Sus scrofa LLGL1 (LLGL scribble cell polarity complex component 1)

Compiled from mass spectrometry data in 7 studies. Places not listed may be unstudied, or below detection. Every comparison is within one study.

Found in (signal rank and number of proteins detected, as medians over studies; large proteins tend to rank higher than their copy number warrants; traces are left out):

- caudate nucleus	#700 of 5100 (1 study)
- cerebral cortex	#970 of 4600 (1 study)
- pancreatic ductal organoids	#2900 of 8300 (1 study)
- anterior pituitary cells	#2600 of 6400 (1 study)
- lung	#3400 of 6100 (1 study)
- liver	#3300 of 5600 (1 study)
- pituitary gland	#4100 of 6400 (1 study)
- pancreas	#4700 of 6900 (1 study)